**Danio rerio arr3a, Arrestin-C [Q6DH07]**

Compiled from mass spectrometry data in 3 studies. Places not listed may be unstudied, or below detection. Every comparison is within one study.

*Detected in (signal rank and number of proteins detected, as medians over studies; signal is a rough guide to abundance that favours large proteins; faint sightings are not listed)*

eye — #50 of 1700 (2 studies, 34 to 67)
embryo — #930 of 1500 (1 study)

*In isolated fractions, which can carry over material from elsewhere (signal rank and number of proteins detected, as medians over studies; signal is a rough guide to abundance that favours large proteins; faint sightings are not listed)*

retina photoreceptors, outer segments — #8 of 1000 (1 study)

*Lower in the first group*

bbs1 knockout vs wild type — whole eyes of adult zebrafish — 2.7-fold (n=4)